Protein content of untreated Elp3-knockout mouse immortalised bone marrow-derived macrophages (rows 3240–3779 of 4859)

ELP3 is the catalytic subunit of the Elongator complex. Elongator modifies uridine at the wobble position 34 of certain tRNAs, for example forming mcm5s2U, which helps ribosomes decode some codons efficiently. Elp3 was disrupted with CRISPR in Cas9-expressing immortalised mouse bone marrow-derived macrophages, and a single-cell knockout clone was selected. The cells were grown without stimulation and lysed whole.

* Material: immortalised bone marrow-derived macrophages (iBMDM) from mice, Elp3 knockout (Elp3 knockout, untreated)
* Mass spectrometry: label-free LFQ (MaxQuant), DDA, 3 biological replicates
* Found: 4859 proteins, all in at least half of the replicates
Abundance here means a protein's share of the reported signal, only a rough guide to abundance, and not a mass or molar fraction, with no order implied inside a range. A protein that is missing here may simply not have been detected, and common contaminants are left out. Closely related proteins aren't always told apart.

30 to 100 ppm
* Abcf3, ATP-binding cassette sub-family F member 3
* Acp2, Lysosomal acid phosphatase
* Acsl5, Long-chain-fatty-acid--CoA ligase 5
* Adat3, Probable inactive tRNA-specific adenosine deaminase-like protein 3
* Adck5, Uncharacterized aarF domain-containing protein kinase 5
* Adprh, ADP-ribosylhydrolase ARH1
* Aebp2, Zinc finger protein AEBP2
* Aida, Axin interactor, dorsalization-associated protein
* Alkbh5, RNA demethylase ALKBH5
* Anapc7, Anaphase-promoting complex subunit 7
* Ap1b1, AP-1 complex subunit beta-1
* Apaf1, Apoptotic protease-activating factor 1
* Apobec1, C->U-editing enzyme APOBEC-1
* Arhgef10l, Rho guanine nucleotide exchange factor 10-like protein
* Asap1, Arf-GAP with SH3 domain, ANK repeat and PH domain-containing protein 1
* Aurka, Aurora kinase A
* B3glct, Beta-1,3-glucosyltransferase
* B3GNT2, N-acetyllactosaminide beta-1,3-N-acetylglucosaminyltransferase 2
* Baiap2, BAR/IMD domain-containing adapter protein 2
* Bcl7a/Bcl7b, B-cell CLL/lymphoma 7 protein family member A
* Bmp2k, BMP-2-inducible protein kinase
* Bnip2, BCL2/adenovirus E1B 19 kDa protein-interacting protein 2
* Brap, BRCA1-associated protein
* C1qb, Complement C1q subcomponent subunit B
* Cars2, Probable cysteine--tRNA ligase, mitochondrial
* Cbl, E3 ubiquitin-protein ligase CBL
* Cdipt, CDP-diacylglycerol--inositol 3-phosphatidyltransferase
* Cdk13, Cyclin-dependent kinase 13
* Cdk14, Cyclin-dependent kinase 14
* Cdyl2, Chromodomain Y-like protein 2
* Chchd6, MICOS complex subunit Mic25
* Ckap2, Cytoskeleton-associated protein 2
* Coa7, Cytochrome c oxidase assembly factor 7
* Cog2, Conserved oligomeric Golgi complex subunit 2
* Commd1, COMM domain-containing protein 1
* Cpt1a, Carnitine O-palmitoyltransferase 1, liver isoform
* Cript, Cysteine-rich PDZ-binding protein
* Crocc, Rootletin
* Cryl1, Lambda-crystallin homolog
* Cryz, Quinone oxidoreductase
* Csnk1g2, Casein kinase I isoform gamma-2
* Cstf3, Cleavage stimulation factor subunit 3
* Ctnna1, Catenin alpha-1
* Cux1, Homeobox protein cut-like 1
* Dag1, Dystroglycan 1
* Ddhd2, Triacylglycerol hydrolase DDHD2
* Ddx52, Probable ATP-dependent RNA helicase DDX52
* Ddx55, ATP-dependent RNA helicase DDX55
* Decr2, Peroxisomal 2,4-dienoyl-CoA reductase [(3E)-enoyl-CoA-producing]
* Dis3l2, DIS3-like exonuclease 2
* Dnajc10, DnaJ homolog subfamily C member 10
* Dnajc15, DnaJ homolog subfamily C member 15
* Dnajc5, DnaJ homolog subfamily C member 5
* Eef1a2, Elongation factor 1-alpha 2
* Eif2b5, Translation initiation factor eIF2B subunit epsilon
* Ensa, Alpha-endosulfine
* Eny2, Transcription and mRNA export factor ENY2
* Ep400, E1A-binding protein p400
* Erf, ETS domain-containing transcription factor ERF
* Exoc7, Exocyst complex component 7
* Exoc8, Exocyst complex component 8
* Exosc3, Exosome complex component RRP40
* Faf1, FAS-associated factor 1
* Fam136a, Protein FAM136A
* Fam98b, Protein FAM98B
* Fmr1, Fragile X messenger ribonucleoprotein 1
* Fndc3b, Fibronectin type III domain-containing protein 3B
* Foxk2, Forkhead box protein K2
* FRRS1, Ferric-chelate reductase 1
* Fuca2, Plasma alpha-L-fucosidase
* Fxyd5, FXYD domain-containing ion transport regulator 5
* Gabpb1, GA-binding protein subunit beta-1
* Get4, Golgi to ER traffic protein 4 homolog
* Gfm2, Ribosome-releasing factor 2, mitochondrial
* Gga3, ADP-ribosylation factor-binding protein GGA3
* Gigyf1, GRB10-interacting GYF protein 1
* Gins3, DNA replication complex GINS protein PSF3
* Gmeb1, Glucocorticoid modulatory element-binding protein 1
* Gmppa, Mannose-1-phosphate guanylyltransferase regulatory subunit alpha
* Gnl3l, Guanine nucleotide-binding protein-like 3-like protein
* Gps2, G protein pathway suppressor 2
* Gtf2h1, General transcription factor IIH subunit 1
* Gtf3c4, General transcription factor 3C polypeptide 4
* Hdac4, Histone deacetylase 4
* Hddc2, 5'-deoxynucleotidase HDDC2
* Hdhd2, Haloacid dehalogenase-like hydrolase domain-containing protein 2
* Hdhd5, Haloacid dehalogenase-like hydrolase domain-containing 5
* Hectd3, E3 ubiquitin-protein ligase HECTD3
* Herc2, E3 ubiquitin-protein ligase HERC2
* Hip1r, Huntingtin-interacting protein 1-related protein
* Hmg20b, SWI/SNF-related matrix-associated actin-dependent regulator of chromatin subfamily E member 1-related
* Ibtk, Inhibitor of Bruton tyrosine kinase
* Ift22, Intraflagellar transport protein 22 homolog
* Ints1, Integrator complex subunit 1
* Ints12, Integrator complex subunit 12
* Ireb2, Iron-responsive element-binding protein 2
* Itch, E3 ubiquitin-protein ligase Itchy
* Kif20b, Kinesin-like protein KIF20B
* Kif21b, Kinesin-like protein KIF21B
* Kifbp, KIF-binding protein
* Lancl1, Glutathione S-transferase LANCL1
* Ltn1, E3 ubiquitin-protein ligase listerin
* Luzp1, Leucine zipper protein 1
* Mafk, Transcription factor MafK
* Man1a2, Mannosyl-oligosaccharide 1,2-alpha-mannosidase IB
* Map3k4, Mitogen-activated protein kinase kinase kinase 4
* Mau2, MAU2 chromatid cohesion factor homolog
* Mcl1, Induced myeloid leukemia cell differentiation protein Mcl-1 homolog
* Mcm3ap, Germinal-center associated nuclear protein
* Med17, Mediator of RNA polymerase II transcription subunit 17
* Med23, Mediator of RNA polymerase II transcription subunit 23
* Mettl2, tRNA N(3)-cytidine methyltransferase METTL2
* Mllt3, Protein AF-9
* Mpeg1, Macrophage-expressed gene 1 protein
* Mtif2, Translation initiation factor IF-2, mitochondrial
* Mtnd4, NADH-ubiquinone oxidoreductase chain 4
* Myh7b, Myosin-7B
* Myo10, Unconventional myosin-X
* Myo1d, Unconventional myosin-Id
* Nadk2, NAD kinase 2, mitochondrial
* Nagk, N-acetyl-D-glucosamine kinase
* Nars2, Asparaginyl-tRNA synthetase
* Ndc80, Kinetochore protein NDC80 homolog
* Nkiras2, NF-kappa-B inhibitor-interacting Ras-like protein 2
* Nme4, Nucleoside diphosphate kinase, mitochondrial
* Nsrp1, Nuclear speckle splicing regulatory protein 1
* Ntan1, Protein N-terminal asparagine amidohydrolase
* Nubpl, Iron-sulfur cluster transfer protein NUBPL
* Nudt16l1, Tudor-interacting repair regulator protein
* Nudt19, Acyl-coenzyme A diphosphatase NUDT19
* Ogfod1, Prolyl 3-hydroxylase OGFOD1
* Orc2, Origin recognition complex subunit 2
* Oxr1, Oxidation resistance protein 1
* Parp10, Protein mono-ADP-ribosyltransferase PARP10
* Pcca, Propionyl-CoA carboxylase alpha chain, mitochondrial
* Pcyox1, Prenylcysteine oxidase 1
* Pdia5, Protein disulfide-isomerase A5
* Pdpk1, 3-phosphoinositide-dependent protein kinase 1
* Pdzd8, PDZ domain-containing protein 8
* Pgm2, Phosphopentomutase
* Phactr4, Phosphatase and actin regulator 4
* Phf12, PHD finger protein 12
* Phpt1, 14 kDa phosphohistidine phosphatase
* Pi4k2a, Phosphatidylinositol 4-kinase type 2-alpha
* Pias1, E3 SUMO-protein ligase PIAS1
* Piezo1, Piezo-type mechanosensitive ion channel component 1
* Pip5k1c, Phosphatidylinositol 4-phosphate 5-kinase type-1 gamma
* Pld3, 5'-3' exonuclease PLD3
* Pola2, DNA polymerase alpha subunit B
* Polr1d, DNA-directed RNA polymerases I and III subunit RPAC2
* Polr1h, DNA-directed RNA polymerase I subunit RPA12
* Ppih, Peptidyl-prolyl cis-trans isomerase H
* Ppp4r1, Serine/threonine-protein phosphatase 4 regulatory subunit 1
* Proser1, Proline and serine-rich protein 1
* Prune2, Protein prune homolog 2
* Purb, Transcriptional regulator protein Pur-beta
* Q8R3Y5, Uncharacterized protein C19orf47 homolog
* Rabgef1, Rab5 GDP/GTP exchange factor
* Rad18, E3 ubiquitin-protein ligase RAD18
* Rad23b, UV excision repair protein RAD23 homolog B
* Rbck1, RanBP-type and C3HC4-type zinc finger-containing protein 1
* Rbm42, RNA-binding protein 42
* Rbmx, RNA-binding motif protein, X chromosome
* Rel, Proto-oncogene c-Rel
* Retreg2, Reticulophagy regulator 2
* Rif1, Telomere-associated protein RIF1
* Rimoc1, RAB7A-interacting MON1-CCZ1 complex subunit 1
* Rnmt, mRNA cap guanine-N(7) methyltransferase
* Rock1, Rho-associated protein kinase 1
* Rock2, Rho-associated protein kinase 2
* rp9, Retinitis pigmentosa 9 protein homolog
* Rpap1, RNA polymerase II-associated protein 1
* Rps6kb1, Ribosomal protein S6 kinase beta-1
* Rpusd2, Pseudouridylate synthase RPUSD2
* Rrp36, Ribosomal RNA processing protein 36 homolog
* Rsbn1, Lysine-specific demethylase 9
* Rsl24d1, Probable ribosome biogenesis protein RLP24
* Scrn2, Secernin-2
* Sdf2, Stromal cell-derived factor 2
* Sdf4, 45 kDa calcium-binding protein
* Sdhd, Succinate dehydrogenase [ubiquinone] cytochrome b small subunit, mitochondrial
* Sema4d, Semaphorin-4D
* Septin10, Septin-10
* Setd2, Histone-lysine N-methyltransferase SETD2
* Sfxn3, Sideroflexin-3
* Sgo2a, Shugoshin 2A
* Sgpl1, Sphingosine-1-phosphate lyase 1
* Sgta, Small glutamine-rich tetratricopeptide repeat-containing protein alpha
* Shcbp1, SHC SH2 domain-binding protein 1
* Skic3, Superkiller complex protein 3
* Slc25a22, Mitochondrial glutamate carrier 1
* Slc25a46, Mitochondrial outer membrane protein SLC25A46
* Smad4, Mothers against decapentaplegic homolog 4
* Smg8, Nonsense-mediated mRNA decay factor SMG8
* Spg7, Mitochondrial inner membrane m-AAA protease component paraplegin
* Srek1, Splicing regulatory glutamine/lysine-rich protein 1
* St3gal5, Lactosylceramide alpha-2,3-sialyltransferase
* Stat1, Signal transducer and activator of transcription 1
* Stim2, Stromal interaction molecule 2
* Sts, Steryl-sulfatase
* Stx12, Syntaxin-12
* Supv3l1, ATP-dependent RNA helicase SUPV3L1, mitochondrial
* Tacc1, Transforming acidic coiled-coil-containing protein 1
* Taf6l, TAF6-like RNA polymerase II p300/CBP-associated factor-associated factor 65 kDa subunit 6L
* Tbc1d25, TBC1 domain family member 25
* Tep1, Telomerase protein component 1
* Tfb1m, Dimethyladenosine transferase 1, mitochondrial
* Tle5, TLE family member 5
* Tmem256, Transmembrane protein 256
* Tmem87a, Transmembrane protein 87A
* Tmlhe, Trimethyllysine dioxygenase, mitochondrial
* Tnip1, TNFAIP3-interacting protein 1
* Tns3, Tensin-3
* Trim26, Tripartite motif-containing protein 26
* Trim32, E3 ubiquitin-protein ligase TRIM32
* Trim47, E3 ubiquitin-protein ligase TRIM47
* Trip13, Pachytene checkpoint protein 2 homolog
* Trip4, Activating signal cointegrator 1
* Trps1, Zinc finger transcription factor Trps1
* Ube2g1, Ubiquitin-conjugating enzyme E2 G1
* Ubr7, Putative E3 ubiquitin-protein ligase UBR7
* Uhrf2, E3 ubiquitin-protein ligase UHRF2
* Upf2, Regulator of nonsense transcripts 2
* Uqcc4, Ubiquinol-cytochrome c reductase complex assembly factor 4
* Urb1, Nucleolar pre-ribosomal-associated protein 1
* Usp36, Ubiquitin carboxyl-terminal hydrolase 36
* Vps13a, Intermembrane lipid transfer protein VPS13A
* Vps53, Vacuolar protein sorting-associated protein 53 homolog
* Vti1a, Vesicle transport through interaction with t-SNAREs homolog 1A
* Xpo7, Exportin-7
* Yrdc, Threonylcarbamoyl-AMP synthase
* Zdhhc5, Palmitoyltransferase ZDHHC5
* Zmiz2, Zinc finger MIZ domain-containing protein 2
* Znf22, Zinc finger protein 22
* Znf451, E3 SUMO-protein ligase ZNF451
* Znf592, Zinc finger protein 592
* Znf598, E3 ubiquitin-protein ligase ZNF598
* Znf668, Zinc finger protein 668
* Znf830, Zinc finger protein 830
* Znfx1, NFX1-type zinc finger-containing protein 1
* Znhit6, Box C/D snoRNA protein 1

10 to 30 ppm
* Abcc4, ATP-binding cassette sub-family C member 4
* Acsf2, Medium-chain acyl-CoA ligase ACSF2, mitochondrial
* Adat1, tRNA-specific adenosine deaminase 1
* Akr1b7, Aldo-keto reductase family 1 member B7
* Aldh6a1, Methylmalonate-semialdehyde/malonate-semialdehyde dehydrogenase [acylating], mitochondrial
* Alox5ap, Arachidonate 5-lipoxygenase-activating protein
* Ankrd10, Ankyrin repeat domain-containing protein 10
* Ankrd13a, Ankyrin repeat domain-containing protein 13A
* Ankrd17, Ankyrin repeat domain-containing protein 17
* Ap1m1, AP-1 complex subunit mu-1
* Ap4m1, AP-4 complex subunit mu-1
* Apbb1ip, Amyloid beta A4 precursor protein-binding family B member 1-interacting protein
* Apeh, Acylamino-acid-releasing enzyme
* Arfgef2, Brefeldin A-inhibited guanine nucleotide-exchange protein 2
* Arhgap10, Rho GTPase-activating protein 10
* Arhgap12, Rho GTPase-activating protein 12
* Arhgap15, Rho GTPase-activating protein 15
* Arhgap5, Rho GTPase-activating protein 5
* Arrb1, Beta-arrestin-1
* Asb6, Ankyrin repeat and SOCS box protein 6
* Ascc3, Activating signal cointegrator 1 complex subunit 3
* Ass1, Argininosuccinate synthase
* Atad2, ATPase family AAA domain-containing protein 2
* Atad5, ATPase family AAA domain-containing protein 5
* Atg2b, Autophagy-related protein 2 homolog B
* Atp2a3, Sarcoplasmic/endoplasmic reticulum calcium ATPase 3
* Auh, Methylglutaconyl-CoA hydratase, mitochondrial
* B4galt5, Beta-1,4-galactosyltransferase 5
* Bak1, Bcl-2 homologous antagonist/killer
* Basp1, Brain acid soluble protein 1
* Bclaf3, BCLAF1 and THRAP3 family member 3
* Bend3, BEN domain-containing protein 3
* Bin3, Bridging integrator 3
* Bles03, UPF0696 protein C11orf68 homolog
* Bltp3b, Bridge-like lipid transfer protein family member 3B
* Bpnt2, Golgi-resident adenosine 3',5'-bisphosphate 3'-phosphatase
* Brd9, Bromodomain-containing protein 9
* Bud13, BUD13 homolog
* C1galt1, Glycoprotein-N-acetylgalactosamine 3-beta-galactosyltransferase 1
* Camsap1, Calmodulin-regulated spectrin-associated protein 1
* Cant1, Soluble calcium-activated nucleotidase 1
* Casp1, Caspase-1
* Cc2d1b, Coiled-coil and C2 domain-containing protein 1B
* Ccnd1, G1/S-specific cyclin-D1
* Cdc34, Ubiquitin-conjugating enzyme E2 R1
* Cdk12, Cyclin-dependent kinase 12
* Cdkal1, Threonylcarbamoyladenosine tRNA methylthiotransferase
* Cemip2, Cell surface hyaluronidase
* Cenpb, Major centromere autoantigen B
* Chchd4, Mitochondrial intermembrane space import and assembly protein 40
* Cinp, Cyclin-dependent kinase 2-interacting protein
* Cip2a, Protein CIP2A
* Cit, Citron Rho-interacting kinase
* Clasp1, CLIP-associating protein 1
* Clcn3, H(+)/Cl(-) exchange transporter 3
* Clip2, CAP-Gly domain-containing linker protein 2
* Cln3, Battenin
* Coq4, Ubiquinone biosynthesis protein COQ4 homolog, mitochondrial
* Coq8b, Atypical kinase COQ8B, mitochondrial
* Cpox, Oxygen-dependent coproporphyrinogen-III oxidase, mitochondrial
* Csnk1g3, Casein kinase I isoform gamma-3
* Cstf2t, Cleavage stimulation factor subunit 2 tau variant
* Ctbs, Di-N-acetylchitobiase
* Ctps2, CTP synthase 2
* Cul5, Cullin-5
* Cwc27, Spliceosome-associated protein CWC27 homolog
* Cwf19l2, CWF19-like protein 2
* Daxx, Death domain-associated protein 6
* Dctn4, Dynactin subunit 4
* Ddx20, Probable ATP-dependent RNA helicase DDX20
* Def6, Differentially expressed in FDCP 6
* Dffa, DNA fragmentation factor subunit alpha
* Dhx29, ATP-dependent RNA helicase DHX29
* Dlg1, Disks large homolog 1
* Dnaaf5, Dynein axonemal assembly factor 5
* Dnttip1, Deoxynucleotidyltransferase terminal-interacting protein 1
* Dpm3, Dolichol-phosphate mannosyltransferase subunit 3
* Dst, Dystonin
* Eif4enif1, Eukaryotic translation initiation factor 4E transporter
* Endod1, Endonuclease domain-containing 1 protein
* Eogt, EGF domain-specific O-linked N-acetylglucosamine transferase
* Fam20b, Glycosaminoglycan xylosylkinase
* Fbln1, Fibulin-1
* Fbxl15, F-box/LRR-repeat protein 15
* Fbxo11, F-box only protein 11
* Fbxo5, F-box only protein 5
* Fgfr1op2, FGFR1 oncogene partner 2 homolog
* Flnb, Filamin-B
* Flot2, Flotillin-2
* Ftsj3, pre-rRNA 2'-O-ribose RNA methyltransferase FTSJ3
* Fxr2, RNA-binding protein FXR2
* G6pc3, Glucose-6-phosphatase 3
* Gabpb2, GA-binding protein subunit beta-2
* Gle1, mRNA export factor GLE1
* Gmds, GDP-mannose 4,6 dehydratase
* Golga1, Golgin subfamily A member 1
* Golga2, Golgin subfamily A member 2
* Golph3, Golgi phosphoprotein 3
* Gpat4, Glycerol-3-phosphate acyltransferase 4
* Gramd1b, Protein Aster-B
* Grk6, G protein-coupled receptor kinase 6
* Gsk3b, Glycogen synthase kinase-3 beta
* Gtf3c5, General transcription factor 3C polypeptide 5
* Gyg1, Glycogenin-1
* H6pd, GDH/6PGL endoplasmic bifunctional protein
* Haus2, HAUS augmin-like complex subunit 2
* Haus4, HAUS augmin-like complex subunit 4
* Heatr5a, HEAT repeat-containing protein 5A
* Helb, DNA helicase B
* Hip1, Huntingtin-interacting protein 1
* Hmga2, High mobility group protein HMGI-C
* Hmmr, Hyaluronan mediated motility receptor
* Hsdl2, Hydroxysteroid dehydrogenase-like protein 2
* Hspa1a/Hspa1b, Heat shock 70 kDa protein 1A
* Htt, Huntingtin
* Iba57, Iron-sulfur cluster assembly factor IBA57, mitochondrial
* Ice1, Little elongation complex subunit 1
* Inppl1, Phosphatidylinositol 3,4,5-trisphosphate 5-phosphatase 2
* Insr, Insulin receptor
* IntS13, Integrator complex subunit 13
* Ints9, Integrator complex subunit 9
* Ipo8, Importin-8
* Irf2, Interferon regulatory factor 2
* Itpr1, Inositol 1,4,5-trisphosphate-gated calcium channel ITPR1
* Itsn1, Intersectin-1
* Jarid2, Protein Jumonji
* Jmjd6, Bifunctional arginine demethylase and lysyl-hydroxylase JMJD6
* Kcnn4, Intermediate conductance calcium-activated potassium channel protein 4
* Kctd10, BTB/POZ domain-containing adapter for CUL3-mediated RhoA degradation protein 3
* Kdm3a, Lysine-specific demethylase 3A
* Kdm3b, Lysine-specific demethylase 3B
* Keap1, Kelch-like ECH-associated protein 1
* Kiaa2013, Uncharacterized protein KIAA2013
* Kif4, Chromosome-associated kinesin KIF4
* Knop1, Lysine-rich nucleolar protein 1
* Kntc1, Kinetochore-associated protein 1
* Ldah, Lipid droplet-associated hydrolase
* Limd2, LIM domain-containing protein 2
* Lmtk2, Serine/threonine-protein kinase LMTK2
* Lpp, Lipoma-preferred partner homolog
* Lrrc25, Leucine-rich repeat-containing protein 25
* Map7d1, MAP7 domain-containing protein 1
* Mapk8/Mapk10, Mitogen-activated protein kinase 8
* Mapkapk3, MAP kinase-activated protein kinase 3
* Med12, Mediator of RNA polymerase II transcription subunit 12
* Med25, Mediator of RNA polymerase II transcription subunit 25
* Mettl26, Methyltransferase-like 26
* Mettl3, N(6)-adenosine-methyltransferase catalytic subunit METTL3
* Mfsd1, Lysosomal dipeptide transporter MFSD1
* Mga, MAX gene-associated protein
* Mmut, Methylmalonyl-CoA mutase, mitochondrial
* Mrpl10, Large ribosomal subunit protein uL10m
* Mrpl17, Large ribosomal subunit protein bL17m
* Mrpl32, Large ribosomal subunit protein bL32m
* Mrpl44, Large ribosomal subunit protein mL44
* Mrpl48, Large ribosomal subunit protein mL48
* Mrpl51, Large ribosomal subunit protein mL51
* Mrtfb, Myocardin-related transcription factor B
* Mtarc2, Mitochondrial amidoxime reducing component 2
* Mtmr3, Phosphatidylinositol-3,5-bisphosphate 3-phosphatase MTMR3
* Myadm, Myeloid-associated differentiation marker
* Naa16, N-alpha-acetyltransferase 16, NatA auxiliary subunit
* Naa35, N-alpha-acetyltransferase 35, NatC auxiliary subunit
* Ncapd3, Condensin-2 complex subunit D3
* Ncaph2, Condensin-2 complex subunit H2
* Ndufa7, NADH dehydrogenase [ubiquinone] 1 alpha subcomplex subunit 7
* Ndufb8, NADH dehydrogenase [ubiquinone] 1 beta subcomplex subunit 8, mitochondrial
* Nemf, Ribosome quality control complex subunit NEMF
* Nhsl3, NHS-like protein 3
* Nipsnap1, Protein NipSnap homolog 1
* Nkap, NF-kappa-B-activating protein
* Nle1, Notchless protein homolog 1
* Nme3, Nucleoside diphosphate kinase 3
* Noa1, Nitric oxide-associated protein 1
* Nsmce3, Non-structural maintenance of chromosomes element 3 homolog
* Nsun4, 5-cytosine rRNA methyltransferase NSUN4
* Nudt4/Nudt11/Nudt10, Diphosphoinositol polyphosphate phosphohydrolase 2
* Obi1, ORC ubiquitin ligase 1
* Odr4, Protein odr-4 homolog
* Orc4, Origin recognition complex subunit 4
* Otulin, Ubiquitin thioesterase otulin
* Pak1, Serine/threonine-protein kinase PAK 1
* Pak4, Serine/threonine-protein kinase PAK 4
* Pc, Pyruvate carboxylase, mitochondrial
* Pclaf, PCNA-associated factor
* Pdlim7, PDZ and LIM domain protein 7
* Pgm3, Phosphoacetylglucosamine mutase
* Pgs1, CDP-diacylglycerol--glycerol-3-phosphate 3-phosphatidyltransferase, mitochondrial
* Pi4kb, Phosphatidylinositol 4-kinase beta
* Pik3cd, Phosphatidylinositol 4,5-bisphosphate 3-kinase catalytic subunit delta isoform
* Pik3r1, Phosphatidylinositol 3-kinase regulatory subunit alpha
* Pik3r2, Phosphatidylinositol 3-kinase regulatory subunit beta
* Pilra, Paired immunoglobulin-like type 2 receptor alpha
* Plekho2, Pleckstrin homology domain-containing family O member 2
* Plscr3, Phospholipid scramblase 3
* Pml, Protein PML
* Polb, DNA polymerase beta
* Pole3, DNA polymerase epsilon subunit 3
* Ppfia2, Liprin-alpha-2
* Ppp1r13b, Apoptosis-stimulating of p53 protein 1
* Ppp2r5a, Serine/threonine-protein phosphatase 2A 56 kDa regulatory subunit alpha isoform
* Ppwd1, Peptidylprolyl isomerase domain and WD repeat-containing protein 1
* Pqbp1, Polyglutamine-binding protein 1
* Prc1, Protein regulator of cytokinesis 1
* Prrc2b, Protein PRRC2B
* Ptgr1, Prostaglandin reductase 1
* Ptpra, Receptor-type tyrosine-protein phosphatase alpha
* Q9CQ90, Uncharacterized protein C9orf85 homolog
* Rab11fip1, Rab11 family-interacting protein 1
* Rab11fip5, Rab11 family-interacting protein 5
* Rab24, Ras-related protein Rab-24
* Rabepk, Rab9 effector protein with kelch motifs
* Rai14, Ankycorbin
* Rala, Ras-related protein Ral-A
* Ranbp10, Ran-binding protein 10
* Rasa3, Ras GTPase-activating protein 3
* Rasa4, Ras GTPase-activating protein 4
* Rdh13, Retinol dehydrogenase 13
* Rdh14, Retinol dehydrogenase 14
* Reep3, Receptor expression-enhancing protein 3
* Rhot1, Mitochondrial Rho GTPase 1
* Rmnd5a, E3 ubiquitin-protein ligase RMND5A
* Rnaseh2b, Ribonuclease H2 subunit B
* Rngtt, mRNA-capping enzyme
* Rptor, Regulatory-associated protein of mTOR
* Rreb1, Ras-responsive element-binding protein 1
* RtcA, RNA 3'-terminal phosphate cyclase
* Rtf1, RNA polymerase-associated protein RTF1 homolog
* Rusf1, RUS family member 1
* Sbf1, Myotubularin-related protein 5
* Sbno1, Protein strawberry notch homolog 1
* Scaf8, SR-related and CTD-associated factor 8
* Sec62, Translocation protein SEC62
* Selenos, Selenoprotein S
* Setd3, Actin-histidine N-methyltransferase
* Sh3bgrl2, SH3 domain-binding glutamic acid-rich-like protein 2
* Sil1, Nucleotide exchange factor SIL1
* Slc12a4, Solute carrier family 12 member 4
* Slc19a1, Reduced folate transporter
* Slc4a2, Anion exchange protein 2
* Slc7a1, High affinity cationic amino acid transporter 1
* Smad1/Smad9, Mothers against decapentaplegic homolog 1
* Smap1, Stromal membrane-associated protein 1
* Smc5, Structural maintenance of chromosomes protein 5
* Spryd4, SPRY domain-containing protein 4
* Ssr3, Translocon-associated protein subunit gamma
* Stag1, Cohesin subunit SA-1
* Stard5, StAR-related lipid transfer protein 5
* Stk24, Serine/threonine-protein kinase 24
* Stx2, Syntaxin-2
* Stx3, Syntaxin-3
* Sulf2, Extracellular sulfatase Sulf-2
* Sumf2, Inactive C-alpha-formylglycine-generating enzyme 2
* Syne1, Nesprin-1
* Tada1, Transcriptional adapter 1
* Taok1, Serine/threonine-protein kinase TAO1
* Tbcel, Tubulin-specific chaperone cofactor E-like protein
* Tbl1x, F-box-like/WD repeat-containing protein TBL1X
* Terf2, Telomeric repeat-binding factor 2
* Tet3, Methylcytosine dioxygenase TET3
* Thumpd3, tRNA (guanine(6)-N(2))-methyltransferase THUMP3
* Tia1, Cytotoxic granule associated RNA binding protein TIA1
* Tjp2, Tight junction protein 2
* Tlr2, Toll-like receptor 2
* Tmbim6, Bax inhibitor 1
* Tmem201, Transmembrane protein 201
* Tnfrsf26, Tumor necrosis factor receptor superfamily member 26
* Tomm22, Mitochondrial import receptor subunit TOM22 homolog
* Tomm5, Mitochondrial import receptor subunit TOM5 homolog
* Topbp1, DNA topoisomerase 2-binding protein 1
* Trim33, E3 ubiquitin-protein ligase TRIM33
* Triobp, TRIO and F-actin-binding protein
* Trmt11, tRNA (guanine(10)-N(2))-methyltransferase TRMT11
* Trmt6, tRNA (adenine(58)-N(1))-methyltransferase non-catalytic subunit TRM6
* Txnip, Thioredoxin-interacting protein
* Uap1, UDP-N-acetylhexosamine pyrophosphorylase
* Ube2s, Ubiquitin-conjugating enzyme E2 S
* Ube4b, Ubiquitin conjugation factor E4 B
* Ubxn7, UBX domain-containing protein 7
* Ung, Uracil-DNA glycosylase
* Uqcc2, Ubiquinol-cytochrome c reductase complex assembly factor 2
* Vat1, Synaptic vesicle membrane protein VAT-1 homolog
* Washc5, WASH complex subunit 5
* Wdr82, WD repeat-containing protein 82
* Wrnip1, ATPase WRNIP1
* Xdh, Xanthine dehydrogenase/oxidase
* Xpr1, Solute carrier family 53 member 1
* Yipf6, Protein YIPF6
* Zbtb11, Zinc finger and BTB domain-containing protein 11
* Zbtb7b, Zinc finger and BTB domain-containing protein 7B
* Zkscan1, Zinc finger protein with KRAB and SCAN domains 1
* Zmat2, Zinc finger matrin-type protein 2
* Zmym2, Zinc finger MYM-type protein 2
* Znf48, Zinc finger protein 48
* Znf574, Zinc finger protein 574
* Znf687, Zinc finger protein 687
* Znf771, Zinc finger protein 771
* Znf865, Zinc finger protein 865
* Zrsr2/Zrsr2-ps1, U2 small nuclear ribonucleoprotein auxiliary factor 35 kDa subunit-related protein 2